## Zea mays P19656, Non-specific lipid-transfer protein

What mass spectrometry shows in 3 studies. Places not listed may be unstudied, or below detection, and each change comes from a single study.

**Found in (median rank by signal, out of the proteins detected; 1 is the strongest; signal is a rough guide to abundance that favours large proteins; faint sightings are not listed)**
leaf (Zea mays with Bipolaris maydis)	#130 of 680 (1 study)
leaf	#860 of 1500 (1 study)

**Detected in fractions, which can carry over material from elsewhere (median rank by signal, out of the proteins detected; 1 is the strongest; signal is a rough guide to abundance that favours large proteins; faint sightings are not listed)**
leaf, depleted of abundant proteins	#540 of 2100 (1 study)

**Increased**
drought (10 days) vs well-watered, in inbred B73, in RuBisCO-depleted leaf extracts of maize inbred B73: 24x (n=3)

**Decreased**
PEG osmotic stress vs control in tolerant line, in leaves of popcorn maize seedlings of the osmotic-tolerant inbred line 1824-2: 6.4x (n=3)
PEG osmotic stress vs control in sensitive line, in leaves of popcorn maize seedlings of the osmotic-sensitive inbred line 1877-3: 5x (n=3)